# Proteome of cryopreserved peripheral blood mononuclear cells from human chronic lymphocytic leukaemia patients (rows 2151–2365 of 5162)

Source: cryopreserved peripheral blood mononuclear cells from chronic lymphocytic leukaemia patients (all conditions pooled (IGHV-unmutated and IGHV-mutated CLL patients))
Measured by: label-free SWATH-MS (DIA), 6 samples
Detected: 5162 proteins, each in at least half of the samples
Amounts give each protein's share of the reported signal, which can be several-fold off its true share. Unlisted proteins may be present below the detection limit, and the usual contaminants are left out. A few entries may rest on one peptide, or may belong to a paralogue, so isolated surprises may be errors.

RPL35A (Large ribosomal subunit protein eL33) [P18077]: 77 ppm; CELF1 (CUGBP Elav-like family member 1) [Q92879]: 77 ppm; POLD2 (DNA polymerase delta subunit 2) [P49005]: 77 ppm; BLNK (B-cell linker protein) [Q8WV28]: 77 ppm; SIPA1L3 (Signal-induced proliferation-associated 1-like protein 3) [O60292]: 77 ppm; FCHO1 (F-BAR domain only protein 1) [O14526]: 77 ppm; PTER (N-acetyltaurine hydrolase) [Q96BW5]: 77 ppm; MYCBP2 (E3 ubiquitin-protein ligase MYCBP2) [O75592]: 77 ppm; EIF2B1 (Translation initiation factor eIF2B subunit alpha) [Q14232]: 77 ppm; IRF9 (Interferon regulatory factor 9) [Q00978]: 77 ppm; IQGAP2 (Ras GTPase-activating-like protein IQGAP2) [Q13576]: 77 ppm; DHRS1 (Dehydrogenase/reductase SDR family member 1) [Q96LJ7]: 77 ppm; CRYL1 (Lambda-crystallin homolog) [Q9Y2S2]: 77 ppm; GALM (Galactose mutarotase) [Q96C23]: 77 ppm; POLR2H (DNA-directed RNA polymerases I, II, and III subunit RPABC3) [P52434]: 77 ppm; SPCS3 (Signal peptidase complex subunit 3) [P61009]: 76 ppm; SIT1 (Signaling threshold-regulating transmembrane adapter 1) [Q9Y3P8]: 76 ppm; PAAF1 (Proteasomal ATPase-associated factor 1) [Q9BRP4]: 76 ppm; H1-5 (Histone H1.5) [P16401]: 76 ppm; MRPS2 (Small ribosomal subunit protein uS2m) [Q9Y399]: 76 ppm.
HSD17B8 ((3R)-3-hydroxyacyl-CoA dehydrogenase) [Q92506]: 76 ppm; OSBP (Oxysterol-binding protein 1) [P22059]: 76 ppm; KDM5A (Lysine-specific demethylase 5A) [P29375]: 76 ppm; UBQLN2 (Ubiquilin-2) [Q9UHD9]: 76 ppm; NAXE (NAD(P)H-hydrate epimerase) [Q8NCW5]: 76 ppm; ALYREF (THO complex subunit 4) [Q86V81]: 76 ppm; ALDH4A1 (Delta-1-pyrroline-5-carboxylate dehydrogenase, mitochondrial) [P30038]: 76 ppm; NRBP1 (Nuclear receptor-binding protein) [Q9UHY1]: 76 ppm; GRIPAP1 (GRIP1-associated protein 1) [Q4V328]: 76 ppm; RPS17 (Small ribosomal subunit protein eS17) [P08708]: 76 ppm; CCDC88A (Girdin) [Q3V6T2]: 76 ppm; MARCHF5 (E3 ubiquitin-protein ligase MARCHF5) [Q9NX47]: 76 ppm; GZMA (Granzyme A) [P12544]: 75 ppm; VAMP7 (Vesicle-associated membrane protein 7) [P51809]: 75 ppm; MRPS28 (Small ribosomal subunit protein bS1m) [Q9Y2Q9]: 75 ppm; F13A1 (Coagulation factor XIII A chain) [P00488]: 75 ppm; HSPA14 (Heat shock 70 kDa protein 14) [Q0VDF9]: 75 ppm; ABHD11 (sn-1-specific diacylglycerol lipase ABHD11) [Q8NFV4]: 75 ppm; ADO (2-aminoethanethiol dioxygenase) [Q96SZ5]: 75 ppm; YARS2 (Tyrosine--tRNA ligase, mitochondrial) [Q9Y2Z4]: 75 ppm.
FLI1 (Friend leukemia integration 1 transcription factor) [Q01543]: 75 ppm; CTSC (Dipeptidyl peptidase 1) [P53634]: 75 ppm; WNK1 (Serine/threonine-protein kinase WNK1) [Q9H4A3]: 75 ppm; GORASP2 (Golgi reassembly-stacking protein 2) [Q9H8Y8]: 75 ppm; AP2A2 (AP-2 complex subunit alpha-2) [O94973]: 75 ppm; PSD4 (PH and SEC7 domain-containing protein 4) [Q8NDX1]: 75 ppm; TMED1 (Transmembrane emp24 domain-containing protein 1) [Q13445]: 75 ppm; TMEM70 (Transmembrane protein 70, mitochondrial) [Q9BUB7]: 75 ppm; SMARCD1 (SWI/SNF-related matrix-associated actin-dependent regulator of chromatin subfamily D member 1) [Q96GM5]: 75 ppm; GNAI3 (Guanine nucleotide-binding protein G(i) subunit alpha-3) [P08754]: 75 ppm; TDP1 (Tyrosyl-DNA phosphodiesterase 1) [Q9NUW8]: 75 ppm; NDUFB6 (NADH dehydrogenase [ubiquinone] 1 beta subcomplex subunit 6) [O95139]: 75 ppm; CMTR1 (Cap-specific mRNA (nucleoside-2'-O-)-methyltransferase 1) [Q8N1G2]: 75 ppm; RMDN2 (Regulator of microtubule dynamics protein 2) [Q96LZ7]: 75 ppm; PDXDC1 (Pyridoxal-dependent decarboxylase domain-containing protein 1) [Q6P996]: 75 ppm; TBC1D17 (TBC1 domain family member 17) [Q9HA65]: 75 ppm; INTS4 (Integrator complex subunit 4) [Q96HW7]: 74 ppm; NOSIP (Nitric oxide synthase-interacting protein) [Q9Y314]: 74 ppm; TMED9 (Transmembrane emp24 domain-containing protein 9) [Q9BVK6]: 74 ppm; B3GAT3 (Galactosylgalactosylxylosylprotein 3-beta-glucuronosyltransferase 3) [O94766]: 74 ppm.
PFDN1 (Prefoldin subunit 1) [O60925]: 74 ppm; BAG5 (BAG family molecular chaperone regulator 5) [Q9UL15]: 74 ppm; DDX3X (ATP-dependent RNA helicase DDX3X) [O00571]: 74 ppm; KAT7 (Histone acetyltransferase KAT7) [O95251]: 74 ppm; TNPO2 (Transportin-2) [O14787]: 74 ppm; DGUOK (Deoxyguanosine kinase, mitochondrial) [Q16854]: 74 ppm; DHODH (Dihydroorotate dehydrogenase (quinone), mitochondrial) [Q02127]: 74 ppm; GMFG (Glia maturation factor gamma) [O60234]: 74 ppm; TXNRD1 (Thioredoxin reductase 1, cytoplasmic) [Q16881]: 74 ppm; GFPT1 (Glutamine--fructose-6-phosphate aminotransferase [isomerizing] 1) [Q06210]: 73 ppm; ABR (Active breakpoint cluster region-related protein) [Q12979]: 73 ppm; RSBN1 (Lysine-specific demethylase 9) [Q5VWQ0]: 73 ppm; HMGB2 (High mobility group protein B2) [P26583]: 73 ppm; PI4K2A (Phosphatidylinositol 4-kinase type 2-alpha) [Q9BTU6]: 73 ppm; FLAD1 (FAD synthase) [Q8NFF5]: 73 ppm; ZYX (Zyxin) [Q15942]: 73 ppm; LCMT1 (Leucine carboxyl methyltransferase 1) [Q9UIC8]: 73 ppm; ZAP70 (Tyrosine-protein kinase ZAP-70) [P43403]: 73 ppm; GTF3C2 (General transcription factor 3C polypeptide 2) [Q8WUA4]: 73 ppm; EFL1 (Elongation factor-like GTPase 1) [Q7Z2Z2]: 73 ppm.
TPT1 (Translationally-controlled tumor protein) [P13693]: 73 ppm; GRPEL1 (GrpE protein homolog 1, mitochondrial) [Q9HAV7]: 73 ppm; LETMD1 (LETM1 domain-containing protein 1) [Q6P1Q0]: 73 ppm; QTRT1 (Queuine tRNA-ribosyltransferase catalytic subunit 1) [Q9BXR0]: 73 ppm; DHTKD1 (2-oxoadipate dehydrogenase complex component E1) [Q96HY7]: 73 ppm; PPIL3 (Peptidyl-prolyl cis-trans isomerase-like 3) [Q9H2H8]: 73 ppm; OGA (Protein O-GlcNAcase) [O60502]: 73 ppm; CIAPIN1 (Anamorsin) [Q6FI81]: 73 ppm; DCAF1 (DDB1- and CUL4-associated factor 1) [Q9Y4B6]: 73 ppm; MAN2A1 (Alpha-mannosidase 2) [Q16706]: 73 ppm; NUDCD1 (NudC domain-containing protein 1) [Q96RS6]: 73 ppm; CENPB (Major centromere autoantigen B) [P07199]: 73 ppm; PLEKHF2 (Pleckstrin homology domain-containing family F member 2) [Q9H8W4]: 73 ppm; PDHX (Pyruvate dehydrogenase protein X component, mitochondrial) [O00330]: 73 ppm; UPF2 (Regulator of nonsense transcripts 2) [Q9HAU5]: 72 ppm; LRCH4 (Leucine-rich repeat and calponin homology domain-containing protein 4) [O75427]: 72 ppm; AAAS (Aladin) [Q9NRG9]: 72 ppm; ORC2 (Origin recognition complex subunit 2) [Q13416]: 72 ppm; SAP130 (Histone deacetylase complex subunit SAP130) [Q9H0E3]: 72 ppm; UTP18 (U3 small nucleolar RNA-associated protein 18 homolog) [Q9Y5J1]: 72 ppm.
STAP1 (Signal-transducing adaptor protein 1) [Q9ULZ2]: 72 ppm; AMPD3 (AMP deaminase 3) [Q01432]: 72 ppm; USP8 (Ubiquitin carboxyl-terminal hydrolase 8) [P40818]: 72 ppm; G3BP2 (Ras GTPase-activating protein-binding protein 2) [Q9UN86]: 72 ppm; DIS3L2 (DIS3-like exonuclease 2) [Q8IYB7]: 72 ppm; RGS14 (Regulator of G-protein signaling 14) [O43566]: 72 ppm; ISOC1 (Isochorismatase domain-containing protein 1) [Q96CN7]: 72 ppm; MFAP1 (Microfibrillar-associated protein 1) [P55081]: 71 ppm; TCIRG1 (V-type proton ATPase 116 kDa subunit a 3) [Q13488]: 71 ppm; CIC (Protein capicua homolog) [Q96RK0]: 71 ppm; RFX1 (MHC class II regulatory factor RFX1) [P22670]: 71 ppm; NDUFS8 (NADH dehydrogenase [ubiquinone] iron-sulfur protein 8, mitochondrial) [O00217]: 71 ppm; EEF1E1 (Eukaryotic translation elongation factor 1 epsilon-1) [O43324]: 71 ppm; FXN (Frataxin, mitochondrial) [Q16595]: 71 ppm; DDX47 (Probable ATP-dependent RNA helicase DDX47) [Q9H0S4]: 71 ppm; RPP30 (Ribonuclease P protein subunit p30) [P78346]: 71 ppm; CCM2 (Cerebral cavernous malformations 2 protein) [Q9BSQ5]: 71 ppm; STK26 (Serine/threonine-protein kinase 26) [Q9P289]: 71 ppm; REPS1 (RalBP1-associated Eps domain-containing protein 1) [Q96D71]: 71 ppm; ERI3 (ERI1 exoribonuclease 3) [O43414]: 71 ppm.
YEATS4 (YEATS domain-containing protein 4) [O95619]: 71 ppm; GYS1 (Glycogen [starch] synthase, muscle) [P13807]: 71 ppm; POLR2M (DNA-directed RNA polymerase II subunit GRINL1A) [P0CAP2]: 71 ppm; CHORDC1 (Cysteine and histidine-rich domain-containing protein 1) [Q9UHD1]: 70 ppm; DRG2 (Developmentally-regulated GTP-binding protein 2) [P55039]: 70 ppm; SNX12 (Sorting nexin-12) [Q9UMY4]: 70 ppm; VPS51 (Vacuolar protein sorting-associated protein 51 homolog) [Q9UID3]: 70 ppm; TRAPPC9 (Trafficking protein particle complex subunit 9) [Q96Q05]: 70 ppm; NDRG3 (Protein NDRG3) [Q9UGV2]: 70 ppm; RBBP9 (Serine hydrolase RBBP9) [O75884]: 70 ppm; PYM1 (Partner of Y14 and mago) [Q9BRP8]: 70 ppm; MIEN1 (Migration and invasion enhancer 1) [Q9BRT3]: 70 ppm; TBC1D22A (TBC1 domain family member 22A) [Q8WUA7]: 70 ppm; TLE3 (Transducin-like enhancer protein 3) [Q04726]: 70 ppm; EXOC8 (Exocyst complex component 8) [Q8IYI6]: 70 ppm; HLA-F (HLA class I histocompatibility antigen, alpha chain F) [P30511]: 70 ppm; ATAD1 (Outer mitochondrial transmembrane helix translocase) [Q8NBU5]: 70 ppm; ZC3H4 (Zinc finger CCCH domain-containing protein 4) [Q9UPT8]: 70 ppm; NFU1 (NFU1 iron-sulfur cluster scaffold homolog, mitochondrial) [Q9UMS0]: 70 ppm; CCNK (Cyclin-K) [O75909]: 70 ppm.
DDI2 (Protein DDI1 homolog 2) [Q5TDH0]: 70 ppm; VPS28 (Vacuolar protein sorting-associated protein 28 homolog) [Q9UK41]: 70 ppm; ENTPD1 (Ectonucleoside triphosphate diphosphohydrolase 1) [P49961]: 70 ppm; SH2D3C (SH2 domain-containing protein 3C) [Q8N5H7]: 70 ppm; PRKAA1 (5'-AMP-activated protein kinase catalytic subunit alpha-1) [Q13131]: 70 ppm; LPXN (Leupaxin) [O60711]: 69 ppm; VPS33B (Vacuolar protein sorting-associated protein 33B) [Q9H267]: 69 ppm; TRIM21 (E3 ubiquitin-protein ligase TRIM21) [P19474]: 69 ppm; WARS2 (Tryptophan--tRNA ligase, mitochondrial) [Q9UGM6]: 69 ppm; AMPD2 (AMP deaminase 2) [Q01433]: 69 ppm; CEBPZ (CCAAT/enhancer-binding protein zeta) [Q03701]: 69 ppm; RB1 (Retinoblastoma-associated protein) [P06400]: 69 ppm; RPL13A (Large ribosomal subunit protein uL13) [P40429]: 69 ppm; DYNLRB1 (Dynein light chain roadblock-type 1) [Q9NP97]: 69 ppm; GATD1 (Glutamine amidotransferase-like class 1 domain-containing protein 1) [Q8NB37]: 69 ppm; DTD1 (D-aminoacyl-tRNA deacylase 1) [Q8TEA8]: 68 ppm; NDUFB8 (NADH dehydrogenase [ubiquinone] 1 beta subcomplex subunit 8, mitochondrial) [O95169]: 68 ppm; PTCD3 (Small ribosomal subunit protein mS39) [Q96EY7]: 68 ppm; KLHL36 (Kelch-like protein 36) [Q8N4N3]: 68 ppm; DUSP23 (Dual specificity protein phosphatase 23) [Q9BVJ7]: 68 ppm.
LDAH (Lipid droplet-associated hydrolase) [Q9H6V9]: 68 ppm; NELFE (Negative elongation factor E) [P18615]: 68 ppm; TMED8 (Protein TMED8) [Q6PL24]: 68 ppm; UBAP2L (Ubiquitin-associated protein 2-like) [Q14157]: 68 ppm; UBA5 (Ubiquitin-like modifier-activating enzyme 5) [Q9GZZ9]: 68 ppm; WDR75 (WD repeat-containing protein 75) [Q8IWA0]: 68 ppm; CASP3 (Caspase-3) [P42574]: 68 ppm; NUDT16 (U8 snoRNA-decapping enzyme) [Q96DE0]: 68 ppm; CXorf38 (Uncharacterized protein CXorf38) [Q8TB03]: 68 ppm; DEF6 (Differentially expressed in FDCP 6 homolog) [Q9H4E7]: 68 ppm; SLFN5 (Schlafen family member 5) [Q08AF3]: 68 ppm; PIK3R1 (Phosphatidylinositol 3-kinase regulatory subunit alpha) [P27986]: 68 ppm; MBD2 (Methyl-CpG-binding domain protein 2) [Q9UBB5]: 68 ppm; CCDC22 (Coiled-coil domain-containing protein 22) [O60826]: 68 ppm; RPS12 (Small ribosomal subunit protein eS12) [P25398]: 68 ppm; LMO7 (LIM domain only protein 7) [Q8WWI1]: 67 ppm; MED23 (Mediator of RNA polymerase II transcription subunit 23) [Q9ULK4]: 67 ppm; KPNA3 (Importin subunit alpha-4) [O00505]: 67 ppm; ACSL4 (Long-chain-fatty-acid--CoA ligase 4) [O60488]: 67 ppm; ALDH7A1 (Alpha-aminoadipic semialdehyde dehydrogenase) [P49419]: 67 ppm.
METAP2 (Methionine aminopeptidase 2) [P50579]: 67 ppm; ABCB8 (Mitochondrial potassium channel ATP-binding subunit) [Q9NUT2]: 67 ppm; GGA1 (ADP-ribosylation factor-binding protein GGA1) [Q9UJY5]: 67 ppm; NDC1 (Nucleoporin NDC1) [Q9BTX1]: 67 ppm; RPL27A (Large ribosomal subunit protein uL15) [P46776]: 67 ppm; PANK2 (Pantothenate kinase 2, mitochondrial) [Q9BZ23]: 67 ppm; GSDMD (Gasdermin-D) [P57764]: 67 ppm; ABHD16A (Phosphatidylserine lipase ABHD16A) [O95870]: 67 ppm; TIMM10B (Mitochondrial import inner membrane translocase subunit Tim10 B) [Q9Y5J6]: 66 ppm; PRKRA (Interferon-inducible double-stranded RNA-dependent protein kinase activator A) [O75569]: 66 ppm; EXOC3 (Exocyst complex component 3) [O60645]: 66 ppm; PGGHG (Protein-glucosylgalactosylhydroxylysine glucosidase) [Q32M88]: 66 ppm; HLA-DPA1 (HLA class II histocompatibility antigen, DP alpha 1 chain) [P20036]: 66 ppm; FN1 (Fibronectin) [P02751]: 66 ppm; APOBEC3G (DNA dC->dU-editing enzyme APOBEC-3G) [Q9HC16]: 66 ppm; GPATCH8 (G patch domain-containing protein 8) [Q9UKJ3]: 66 ppm; TRADD (Tumor necrosis factor receptor type 1-associated DEATH domain protein) [Q15628]: 66 ppm; MAP2K4 (Dual specificity mitogen-activated protein kinase kinase 4) [P45985]: 66 ppm; RAB6A (Ras-related protein Rab-6A) [P20340]: 66 ppm; CES1 (Liver carboxylesterase 1) [P23141]: 66 ppm.
RRM1 (Ribonucleoside-diphosphate reductase large subunit) [P23921]: 66 ppm; PTRHD1 (Putative peptidyl-tRNA hydrolase PTRHD1) [Q6GMV3]: 66 ppm; LAMP2 (Lysosome-associated membrane glycoprotein 2) [P13473]: 66 ppm; ATL2 (Atlastin-2) [Q8NHH9]: 66 ppm; APAF1 (Apoptotic protease-activating factor 1) [O14727]: 65 ppm; MRPL53 (Large ribosomal subunit protein mL53) [Q96EL3]: 65 ppm; XRCC4 (DNA repair protein XRCC4) [Q13426]: 65 ppm; GBE1 (1,4-alpha-glucan-branching enzyme) [Q04446]: 65 ppm; LNPK (Endoplasmic reticulum junction formation protein lunapark) [Q9C0E8]: 65 ppm; GSK3A (Glycogen synthase kinase-3 alpha) [P49840]: 65 ppm; STIM1 (Stromal interaction molecule 1) [Q13586]: 65 ppm; NME1 (Nucleoside diphosphate kinase A) [P15531]: 65 ppm; SLC12A6 (Solute carrier family 12 member 6) [Q9UHW9]: 65 ppm; NDRG1 (Protein NDRG1) [Q92597]: 65 ppm; CEP120 (Centrosomal protein of 120 kDa) [Q8N960]: 65 ppm.